LOC107897747 – acetyl-CoA C-acyltransferase in Gossypium hirsutum

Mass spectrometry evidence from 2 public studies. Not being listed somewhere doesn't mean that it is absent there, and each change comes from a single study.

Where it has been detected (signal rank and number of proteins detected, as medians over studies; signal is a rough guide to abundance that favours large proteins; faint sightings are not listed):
anther | #110 of 3100 (1 study)
pollen | #190 of 810 (1 study)
mature pollen | #450 of 4400 (1 study)
pollen, uninucleate microspore stage | #460 of 4400 (1 study)
pollen, binucleate microspore stage | #640 of 4500 (1 study)
pollen, tetrad stage | #660 of 4400 (1 study)
leaf | #1600 of 3000 (1 study)